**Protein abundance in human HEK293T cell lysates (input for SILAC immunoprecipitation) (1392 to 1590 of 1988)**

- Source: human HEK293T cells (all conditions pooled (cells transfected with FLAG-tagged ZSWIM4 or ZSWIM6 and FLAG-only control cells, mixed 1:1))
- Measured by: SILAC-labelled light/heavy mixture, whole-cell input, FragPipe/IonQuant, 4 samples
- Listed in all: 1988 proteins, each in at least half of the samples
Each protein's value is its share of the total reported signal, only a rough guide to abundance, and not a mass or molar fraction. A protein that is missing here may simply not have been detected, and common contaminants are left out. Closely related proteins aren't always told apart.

- PSMC1 26S proteasome regulatory subunit 4 [P62191]  53 ppm, seen in 3 of 4
- DNAJC19 Mitochondrial import inner membrane translocase subunit TIM14 [Q96DA6]  53 ppm, seen in 3 of 4
- GLUD1 Glutamate dehydrogenase 1, mitochondrial [P00367]  53 ppm, seen in 3 of 4
- HNRNPM Heterogeneous nuclear ribonucleoprotein M [P52272]  53 ppm
- MBNL1 Muscleblind-like protein 1 [Q9NR56]  53 ppm, seen in 3 of 4
- AKAP1 A-kinase anchor protein 1, mitochondrial [Q92667]  53 ppm
- PSMA4 Proteasome subunit alpha type-4 [P25789]  53 ppm
- PTTG1IP Pituitary tumor-transforming gene 1 protein-interacting protein [P53801]  52 ppm
- LARS1 Leucine--tRNA ligase, cytoplasmic [Q9P2J5]  52 ppm, seen in 3 of 4
- RAP1GDS1 Rap1 GTPase-GDP dissociation stimulator 1 [P52306]  52 ppm, seen in 3 of 4
- CHMP1B Charged multivesicular body protein 1b [Q7LBR1]  52 ppm, seen in 3 of 4
- PCYT1A Choline-phosphate cytidylyltransferase A [P49585]  52 ppm, seen in 3 of 4
- RPS5 Small ribosomal subunit protein uS7 [P46782]  52 ppm, seen in 2 of 4
- OTUD5 OTU domain-containing protein 5 [Q96G74]  52 ppm
- UBE2T Ubiquitin-conjugating enzyme E2 T [Q9NPD8]  52 ppm, seen in 3 of 4
- RLIG1 RNA ligase 1 [Q8N999]  51 ppm, seen in 3 of 4
- NCAPG Condensin complex subunit 3 [Q9BPX3]  51 ppm, seen in 3 of 4
- TSR1 Pre-rRNA-processing protein TSR1 homolog [Q2NL82]  51 ppm, seen in 3 of 4
- RPL21 Large ribosomal subunit protein eL21 [P46778]  51 ppm, seen in 3 of 4
- APMAP Adipocyte plasma membrane-associated protein [Q9HDC9]  51 ppm, seen in 3 of 4
- SAR1A Small COPII coat GTPase SAR1A [Q9NR31]  51 ppm, seen in 3 of 4
- LIN7C Protein lin-7 homolog C [Q9NUP9]  51 ppm, seen in 3 of 4
- DHX38 Pre-mRNA-splicing factor ATP-dependent RNA helicase PRP16 [Q92620]  51 ppm, seen in 2 of 4
- PLAA Phospholipase A-2-activating protein [Q9Y263]  51 ppm, seen in 3 of 4
- ESYT1 Extended synaptotagmin-1 [Q9BSJ8]  50 ppm, seen in 3 of 4
- GPRASP2 G-protein coupled receptor-associated sorting protein 2 [Q96D09]  50 ppm
- EFHD2 EF-hand domain-containing protein D2 [Q96C19]  50 ppm
- TWF2 Twinfilin-2 [Q6IBS0]  50 ppm, seen in 3 of 4
- ARCN1 Coatomer subunit delta [P48444]  50 ppm
- AP3S1 AP-3 complex subunit sigma-1 [Q92572]  50 ppm, seen in 3 of 4
- BCCIP BRCA2 and CDKN1A-interacting protein [Q9P287]  50 ppm
- CRNKL1 Crooked neck-like protein 1 [Q9BZJ0]  50 ppm, seen in 3 of 4
- XRN2 5'-3' exoribonuclease 2 [Q9H0D6]  50 ppm, seen in 3 of 4
- NKRF NF-kappa-B-repressing factor [O15226]  49 ppm, seen in 3 of 4
- ESYT2 Extended synaptotagmin-2 [A0FGR8]  49 ppm, seen in 3 of 4
- CCDC97 Coiled-coil domain-containing protein 97 [Q96F63]  49 ppm, seen in 3 of 4
- FAF2 FAS-associated factor 2 [Q96CS3]  49 ppm, seen in 2 of 4
- S100A11 Protein S100-A11 [P31949]  49 ppm, seen in 2 of 4
- ZFYVE16 Zinc finger FYVE domain-containing protein 16 [Q7Z3T8]  49 ppm
- MPHOSPH6 M-phase phosphoprotein 6 [Q99547]  49 ppm, seen in 3 of 4
- PCF11 Pre-mRNA cleavage complex 2 protein Pcf11 [O94913]  49 ppm, seen in 3 of 4
- CTNNBL1 Beta-catenin-like protein 1 [Q8WYA6]  49 ppm, seen in 3 of 4
- GPATCH4 G patch domain-containing protein 4 [Q5T3I0]  49 ppm
- EYA3 Protein phosphatase EYA3 [Q99504]  49 ppm
- ITSN1 Intersectin-1 [Q15811]  49 ppm, seen in 3 of 4
- BOD1 Biorientation of chromosomes in cell division protein 1 [Q96IK1]  49 ppm
- BROX BRO1 domain-containing protein BROX [Q5VW32]  49 ppm, seen in 3 of 4
- THOC1 THO complex subunit 1 [Q96FV9]  48 ppm, seen in 3 of 4
- HEBP1 Heme-binding protein 1 [Q9NRV9]  48 ppm, seen in 3 of 4
- GEMIN6 Gem-associated protein 6 [Q8WXD5]  48 ppm
- SOD1 Superoxide dismutase [Cu-Zn] [P00441]  48 ppm, seen in 3 of 4
- LARP4B La-related protein 4B [Q92615]  48 ppm, seen in 3 of 4
- SLC25A4 ADP/ATP translocase 1 [P12235]  48 ppm, seen in 2 of 4
- SAMHD1 Deoxynucleoside triphosphate triphosphohydrolase SAMHD1 [Q9Y3Z3]  48 ppm
- CKMT1A Creatine kinase U-type, mitochondrial [P12532]  48 ppm
- FKBP15 FK506-binding protein 15 [Q5T1M5]  48 ppm, seen in 3 of 4
- PLPBP Pyridoxal phosphate homeostasis protein [O94903]  48 ppm
- CBR3 Carbonyl reductase [NADPH] 3 [O75828]  48 ppm
- GCC2 GRIP and coiled-coil domain-containing protein 2 [Q8IWJ2]  48 ppm, seen in 2 of 4
- SF3A2 Splicing factor 3A subunit 2 [Q15428]  47 ppm, seen in 3 of 4
- SRSF10 Serine/arginine-rich splicing factor 10 [O75494]  47 ppm, seen in 2 of 4
- XRCC1 DNA repair protein XRCC1 [P18887]  47 ppm, seen in 3 of 4
- IWS1 Protein IWS1 homolog [Q96ST2]  47 ppm, seen in 3 of 4
- RPL35 Large ribosomal subunit protein uL29 [P42766]  47 ppm
- RMDN1 Regulator of microtubule dynamics protein 1 [Q96DB5]  47 ppm, seen in 3 of 4
- DYNC1I2 Cytoplasmic dynein 1 intermediate chain 2 [Q13409]  47 ppm, seen in 3 of 4
- SMAP2 Stromal membrane-associated protein 2 [Q8WU79]  47 ppm
- ACLY ATP-citrate synthase [P53396]  47 ppm, seen in 3 of 4
- GART Trifunctional purine biosynthetic protein adenosine-3 [P22102]  47 ppm, seen in 2 of 4
- AHSA1 Activator of 90 kDa heat shock protein ATPase homolog 1 [O95433]  47 ppm
- CWC15 Spliceosome-associated protein CWC15 homolog [Q9P013]  46 ppm, seen in 2 of 4
- CCDC86 Coiled-coil domain-containing protein 86 [Q9H6F5]  46 ppm
- ZSWIM6 Zinc finger SWIM domain-containing protein 6 [Q9HCJ5]  46 ppm
- GTSE1 G2 and S phase-expressed protein 1 [Q9NYZ3]  46 ppm, seen in 3 of 4
- IFT27 Intraflagellar transport protein 27 homolog [Q9BW83]  46 ppm, seen in 3 of 4
- ZC3H14 Zinc finger CCCH domain-containing protein 14 [Q6PJT7]  46 ppm, seen in 3 of 4
- CLIC4 Chloride intracellular channel protein 4 [Q9Y696]  46 ppm
- STAM2 Signal transducing adapter molecule 2 [O75886]  46 ppm, seen in 3 of 4
- DUS3L tRNA-dihydrouridine(47) synthase [NAD(P)(+)]-like [Q96G46]  46 ppm
- ADK Adenosine kinase [P55263]  46 ppm
- NONO Non-POU domain-containing octamer-binding protein [Q15233]  46 ppm, seen in 3 of 4
- PAM16 Mitochondrial import inner membrane translocase subunit TIM16 [Q9Y3D7]  45 ppm, seen in 3 of 4
- SNX2 Sorting nexin-2 [O60749]  45 ppm, seen in 3 of 4
- CAAP1 Caspase activity and apoptosis inhibitor 1 [Q9H8G2]  45 ppm
- MZT2B Mitotic-spindle organizing protein 2B [Q6NZ67]  45 ppm, seen in 3 of 4
- MYBBP1A Myb-binding protein 1A [Q9BQG0]  45 ppm, seen in 3 of 4
- HS1BP3 HCLS1-binding protein 3 [Q53T59]  45 ppm
- TKFC Triokinase/FMN cyclase [Q3LXA3]  45 ppm, seen in 3 of 4
- CCDC50 Coiled-coil domain-containing protein 50 [Q8IVM0]  45 ppm, seen in 3 of 4
- SORD Sorbitol dehydrogenase [Q00796]  45 ppm
- THOP1 Thimet oligopeptidase [P52888]  45 ppm, seen in 3 of 4
- EFTUD2 116 kDa U5 small nuclear ribonucleoprotein component [Q15029]  45 ppm, seen in 3 of 4
- TACC1 Transforming acidic coiled-coil-containing protein 1 [O75410]  45 ppm, seen in 2 of 4
- HADH Hydroxyacyl-coenzyme A dehydrogenase, mitochondrial [Q16836]  44 ppm, seen in 2 of 4
- FHOD1 FH1/FH2 domain-containing protein 1 [Q9Y613]  44 ppm, seen in 3 of 4
- HAGH Hydroxyacylglutathione hydrolase, mitochondrial [Q16775]  44 ppm
- RNF40 E3 ubiquitin-protein ligase BRE1B [O75150]  44 ppm, seen in 3 of 4
- TMSB4X Thymosin beta-4 [P62328]  44 ppm, seen in 3 of 4
- TSC22D1 TSC22 domain family protein 1 [Q15714]  44 ppm, seen in 3 of 4
- LYAR Cell growth-regulating nucleolar protein [Q9NX58]  44 ppm, seen in 3 of 4
- MRI1 Methylthioribose-1-phosphate isomerase [Q9BV20]  44 ppm, seen in 3 of 4
- GOLPH3L Golgi phosphoprotein 3-like [Q9H4A5]  44 ppm, seen in 3 of 4
- ARFIP1 Arfaptin-1 [P53367]  43 ppm
- TMED9 Transmembrane emp24 domain-containing protein 9 [Q9BVK6]  43 ppm
- WBP2 WW domain-binding protein 2 [Q969T9]  43 ppm
- TOMM70 Mitochondrial import receptor subunit TOM70 [O94826]  43 ppm, seen in 3 of 4
- STK26 Serine/threonine-protein kinase 26 [Q9P289]  43 ppm
- EP300 Histone acetyltransferase p300 [Q09472]  43 ppm, seen in 3 of 4
- HSPH1 Heat shock protein 105 kDa [Q92598]  43 ppm
- RAP1B Ras-related protein Rap-1b [P61224]  42 ppm
- NDUFB9 NADH dehydrogenase [ubiquinone] 1 beta subcomplex subunit 9 [Q9Y6M9]  42 ppm, seen in 3 of 4
- STIM1 Stromal interaction molecule 1 [Q13586]  42 ppm
- FAM162A Protein FAM162A [Q96A26]  42 ppm
- PIR Pirin [O00625]  41 ppm, seen in 3 of 4
- CORO7 Coronin-7 [P57737]  41 ppm
- WDR12 Ribosome biogenesis protein WDR12 [Q9GZL7]  41 ppm, seen in 3 of 4
- FAM3C Protein FAM3C [Q92520]  41 ppm, seen in 3 of 4
- INIP SOSS complex subunit C [Q9NRY2]  41 ppm, seen in 3 of 4
- TPM2 Tropomyosin beta chain [P07951]  41 ppm
- LEMD3 Inner nuclear membrane protein Man1 [Q9Y2U8]  41 ppm, seen in 3 of 4
- PDXK Pyridoxal kinase [O00764]  41 ppm
- DPYSL5 Dihydropyrimidinase-related protein 5 [Q9BPU6]  41 ppm, seen in 2 of 4
- ADD2 Beta-adducin [P35612]  41 ppm, seen in 3 of 4
- HK1 Hexokinase-1 [P19367]  41 ppm, seen in 3 of 4
- TOMM34 Mitochondrial import receptor subunit TOM34 [Q15785]  41 ppm, seen in 3 of 4
- AMPD2 AMP deaminase 2 [Q01433]  40 ppm, seen in 3 of 4
- URI1 Unconventional prefoldin RPB5 interactor 1 [O94763]  40 ppm
- BPNT1 3'(2'),5'-bisphosphate nucleotidase 1 [O95861]  40 ppm, seen in 3 of 4
- LEO1 RNA polymerase-associated protein LEO1 [Q8WVC0]  40 ppm
- NDUFA10 NADH dehydrogenase [ubiquinone] 1 alpha subcomplex subunit 10, mitochondrial [O95299]  40 ppm, seen in 2 of 4
- OAT Ornithine aminotransferase, mitochondrial [P04181]  40 ppm
- UPF1 Regulator of nonsense transcripts 1 [Q92900]  40 ppm, seen in 3 of 4
- NPM3 Nucleoplasmin-3 [O75607]  40 ppm, seen in 3 of 4
- EIF4ENIF1 Eukaryotic translation initiation factor 4E transporter [Q9NRA8]  40 ppm, seen in 3 of 4
- ERLIN1 Erlin-1 [O75477]  40 ppm, seen in 3 of 4
- ZFR Zinc finger RNA-binding protein [Q96KR1]  40 ppm, seen in 3 of 4
- PUS1 Pseudouridylate synthase 1 homolog [Q9Y606]  40 ppm, seen in 3 of 4
- FAM136A Protein FAM136A [Q96C01]  40 ppm
- PSMG3 Proteasome assembly chaperone 3 [Q9BT73]  40 ppm
- PPP1CA Serine/threonine-protein phosphatase PP1-alpha catalytic subunit [P62136]  40 ppm
- DHX37 Probable ATP-dependent RNA helicase DHX37 [Q8IY37]  40 ppm, seen in 2 of 4
- KIF15 Kinesin-like protein KIF15 [Q9NS87]  39 ppm, seen in 3 of 4
- SNX3 Sorting nexin-3 [O60493]  39 ppm, seen in 2 of 4
- TIMM13 Mitochondrial import inner membrane translocase subunit Tim13 [Q9Y5L4]  39 ppm, seen in 3 of 4
- OSBP Oxysterol-binding protein 1 [P22059]  39 ppm, seen in 3 of 4
- IPO11 Importin-11 [Q9UI26]  39 ppm, seen in 3 of 4
- SLC25A24 Mitochondrial adenyl nucleotide antiporter SLC25A24 [Q6NUK1]  39 ppm, seen in 3 of 4
- HOOK1 Protein Hook homolog 1 [Q9UJC3]  39 ppm, seen in 3 of 4
- MCTS1 Malignant T-cell-amplified sequence 1 [Q9ULC4]  39 ppm, seen in 3 of 4
- USP15 Ubiquitin carboxyl-terminal hydrolase 15 [Q9Y4E8]  39 ppm, seen in 3 of 4
- ZNRD2 Protein ZNRD2 [O60232]  39 ppm, seen in 3 of 4
- NPEPPS Puromycin-sensitive aminopeptidase [P55786]  38 ppm, seen in 2 of 4
- C2orf49 Ashwin [Q9BVC5]  38 ppm, seen in 3 of 4
- CBL E3 ubiquitin-protein ligase CBL [P22681]  38 ppm, seen in 2 of 4
- CDH13 Cadherin-13 [P55290]  38 ppm, seen in 2 of 4
- SEPTIN9 Septin-9 [Q9UHD8]  38 ppm, seen in 3 of 4
- KIF4A Chromosome-associated kinesin KIF4A [O95239]  38 ppm, seen in 2 of 4
- CORO1B Coronin-1B [Q9BR76]  38 ppm, seen in 3 of 4
- TMF1 TATA element modulatory factor [P82094]  38 ppm, seen in 3 of 4
- SLBP Histone RNA hairpin-binding protein [Q14493]  38 ppm
- GOLIM4 Golgi integral membrane protein 4 [O00461]  38 ppm, seen in 3 of 4
- ADI1 Acireductone dioxygenase [Q9BV57]  38 ppm
- XRN1 5'-3' exoribonuclease 1 [Q8IZH2]  38 ppm, seen in 3 of 4
- EHD1 EH domain-containing protein 1 [Q9H4M9]  38 ppm, seen in 3 of 4
- XPA DNA repair protein complementing XP-A cells [P23025]  38 ppm, seen in 2 of 4
- DYNC1LI1 Cytoplasmic dynein 1 light intermediate chain 1 [Q9Y6G9]  37 ppm, seen in 3 of 4
- A1BG Alpha-1B-glycoprotein [P04217]  37 ppm
- ATP6V1A V-type proton ATPase catalytic subunit A [P38606]  37 ppm, seen in 2 of 4
- MED28 Mediator of RNA polymerase II transcription subunit 28 [Q9H204]  37 ppm, seen in 3 of 4
- RAB5C Ras-related protein Rab-5C [P51148]  37 ppm
- RCC2 Protein RCC2 [Q9P258]  37 ppm
- SNX1 Sorting nexin-1 [Q13596]  37 ppm, seen in 3 of 4
- DDRGK1 DDRGK domain-containing protein 1 [Q96HY6]  37 ppm
- MORF4L2 Mortality factor 4-like protein 2 [Q15014]  37 ppm, seen in 2 of 4
- PUS7 Pseudouridylate synthase 7 homolog [Q96PZ0]  37 ppm
- AKAP13 A-kinase anchor protein 13 [Q12802]  37 ppm, seen in 3 of 4
- PSMD6 26S proteasome non-ATPase regulatory subunit 6 [Q15008]  37 ppm, seen in 3 of 4
- CDK5 Cyclin-dependent kinase 5 [Q00535]  37 ppm, seen in 3 of 4
- BICD2 Protein bicaudal D homolog 2 [Q8TD16]  37 ppm, seen in 3 of 4
- TRA2A Transformer-2 protein homolog alpha [Q13595]  37 ppm, seen in 3 of 4
- DNM2 Dynamin-2 [P50570]  37 ppm, seen in 3 of 4
- SCRIB Protein scribble homolog [Q14160]  37 ppm
- EXOSC9 Exosome complex component RRP45 [Q06265]  36 ppm, seen in 3 of 4
- PAPSS2 Bifunctional 3'-phosphoadenosine 5'-phosphosulfate synthase 2 [O95340]  36 ppm, seen in 3 of 4
- TRIP10 Cdc42-interacting protein 4 [Q15642]  36 ppm, seen in 2 of 4
- SPCS3 Signal peptidase complex subunit 3 [P61009]  36 ppm
- NAF1 H/ACA ribonucleoprotein complex non-core subunit NAF1 [Q96HR8]  36 ppm
- SNRNP200 U5 small nuclear ribonucleoprotein 200 kDa helicase [O75643]  36 ppm, seen in 3 of 4
- ZSWIM4 Zinc finger SWIM domain-containing protein 4 [Q9H7M6]  36 ppm, seen in 2 of 4
- CARMIL2 Capping protein, Arp2/3 and myosin-I linker protein 2 [Q6F5E8]  36 ppm
- AIF1L Allograft inflammatory factor 1-like [Q9BQI0]  36 ppm, seen in 3 of 4
- POLR3D DNA-directed RNA polymerase III subunit RPC4 [P05423]  36 ppm
- PPP6R1 Serine/threonine-protein phosphatase 6 regulatory subunit 1 [Q9UPN7]  36 ppm
- GLA Alpha-galactosidase A [P06280]  36 ppm, seen in 2 of 4
- HMMR Hyaluronan mediated motility receptor [O75330]  36 ppm, seen in 3 of 4
- BID BH3-interacting domain death agonist [P55957]  36 ppm
- OPA1 Dynamin-like GTPase OPA1, mitochondrial [O60313]  36 ppm, seen in 3 of 4
- MRPL11 Large ribosomal subunit protein uL11m [Q9Y3B7]  36 ppm, seen in 3 of 4
- GGH Gamma-glutamyl hydrolase [Q92820]  36 ppm, seen in 3 of 4